== Arabidopsis thaliana ACX1.2 (Putative peroxisomal acyl-coenzyme A oxidase 1.2) [Q9ZQP2] ==

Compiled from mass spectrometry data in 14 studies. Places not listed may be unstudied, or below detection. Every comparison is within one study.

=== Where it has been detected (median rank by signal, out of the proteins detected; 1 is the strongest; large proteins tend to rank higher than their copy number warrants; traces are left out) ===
- leaf	#2100 of 4300 (1 study)
- seedling	#2500 of 6000 (4 studies, 850 to 4000)
- cell suspension culture	#2500 of 4800 (1 study)
- root	#3000 of 6200 (2 studies, 1600 to 4500)
- seed	#3400 of 7800 (1 study)
- whole plant	#3300 of 6500 (3 studies, 2900 to 5600)

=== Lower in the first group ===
- imbibed (48 h) vs freshly harvested seeds, polysomal fraction — seeds of Arabidopsis thaliana accession Col-0 — 8.9x (n=3)
- 96 h white light vs 0 h (etiolated) — whole seedlings of Arabidopsis thaliana Col-0 grown 3 days in the dark — 2.9x (n=3)
- nitrogen starvation vs control with nitrogen — Arabidopsis thaliana Col-0 plants — 2.1x (n=4)
- nitrogen starvation vs control with nitrogen, in atg5 knockout — Arabidopsis thaliana plants — 1.5x (n=4)
- nitrogen starvation vs control with nitrogen, in atg8 nine-gene mutant — Arabidopsis thaliana plants — 1.7x (n=4)